Arabidopsis thaliana At1g52730 – Serine-threonine kinase receptor-associated protein

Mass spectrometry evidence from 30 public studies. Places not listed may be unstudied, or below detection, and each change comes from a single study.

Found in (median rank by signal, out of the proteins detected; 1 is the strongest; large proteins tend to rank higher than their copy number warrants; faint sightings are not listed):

  leaf: no. 1200 of 2800 (3 studies, 1000 to 1300)
  rosette: no. 1000 of 1600 (1 study)
  seedling: no. 1700 of 4300 (10 studies, middle half 1300 to 1800)
  mature pollen: no. 1800 of 3700 (1 study)
  whole plant: no. 2000 of 4600 (4 studies, 1500 to 5500)
  seed: no. 2700 of 7800 (1 study)
  root: no. 2800 of 6600 (3 studies, 2200 to 4200)
  dry seed: no. 1900 of 2800 (1 study)
  leaf epidermis (Arabidopsis thaliana with Fusarium graminearum): no. 2300 of 3600 (1 study)
  shoot: no. 3100 of 5000 (2 studies, 2600 to 3700)

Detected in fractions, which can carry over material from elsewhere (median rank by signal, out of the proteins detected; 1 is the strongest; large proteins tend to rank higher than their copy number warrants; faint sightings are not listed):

  cell suspension culture, soluble fraction: no. 1000 of 6000 (1 study)

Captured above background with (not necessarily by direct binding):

  BIN2-YFP-TurboID vs YFP-YFP-TurboID proximity labeling, in transgenic Arabidopsis thaliana seedlings expressing TurboID fusions, grown 16 days on 14N or 15N medium: 5.1-fold (n=2)
  GFP-FREE1 pull-down vs GFP alone, in anti-GFP pull-downs from Arabidopsis thaliana seedlings: quantified only in GFP-FREE1 (n=3)
  GFP-AGO1 pull-down vs Col-0 (no GFP) control pull-down, both after 1 h at 37°C, in anti-GFP pull-downs from Arabidopsis thaliana seedlings: quantified only in GFP-AGO1 bait (n=4)
  PNET1-TurboID pull-down vs wild type, in streptavidin pull-downs of biotinylated proteins from 4-day-old Arabidopsis thaliana seedlings: quantified only in PNET1-TurboID (n=2)